== TG 18:1_20:1_24:1 ==

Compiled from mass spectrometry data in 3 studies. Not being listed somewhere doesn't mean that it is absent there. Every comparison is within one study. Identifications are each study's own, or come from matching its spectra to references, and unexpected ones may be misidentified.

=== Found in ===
  Abram cells (Canis lupus familiaris); 1 study
  Angus cells (Canis lupus familiaris); 1 study
  C2 cells (Canis lupus familiaris); 1 study
  CMT12 cells (Canis lupus familiaris); 1 study
  CMT27 cells (Canis lupus familiaris); 1 study
  D17 cells (Canis lupus familiaris); 1 study
  Gracie cells (Canis lupus familiaris); 1 study
  Tyler1 cells (Canis lupus familiaris); 1 study
  white adipose tissue (Homo sapiens); 1 study
  adrenal gland (Mus musculus); 1 study
  brown adipose tissue (Mus musculus); 1 study